Arabidopsis thaliana CCS1 (Cytochrome c biogenesis protein CCS1, chloroplastic)

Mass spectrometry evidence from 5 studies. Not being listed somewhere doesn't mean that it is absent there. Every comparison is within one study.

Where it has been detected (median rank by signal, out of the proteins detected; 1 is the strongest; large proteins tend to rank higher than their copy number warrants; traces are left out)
• seedling; no. 2300 of 4900 (3 studies, 2200 to 2900)

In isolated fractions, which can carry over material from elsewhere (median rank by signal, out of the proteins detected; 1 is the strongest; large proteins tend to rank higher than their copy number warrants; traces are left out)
• leaf, thylakoid BN-PAGE band 1; no. 97 of 460 (1 study)

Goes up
• 24 h white light vs 0 h (etiolated) [whole seedlings of Arabidopsis thaliana Col-0 grown 3 days in the dark]: 4.1x (n=3)
• 48 h white light vs 0 h (etiolated) [whole seedlings of Arabidopsis thaliana Col-0 grown 3 days in the dark]: 6.7x (n=3)
• 72 h white light vs 0 h (etiolated) [whole seedlings of Arabidopsis thaliana Col-0 grown 3 days in the dark]: 9x (n=3)
• 96 h white light vs 0 h (etiolated) [whole seedlings of Arabidopsis thaliana Col-0 grown 3 days in the dark]: 10x (n=3)

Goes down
• 150 mM NaCl for 2 days vs untreated, in Col-0 [seedlings of Arabidopsis thaliana Col-0]: quantified only in Col-0 control (n=3)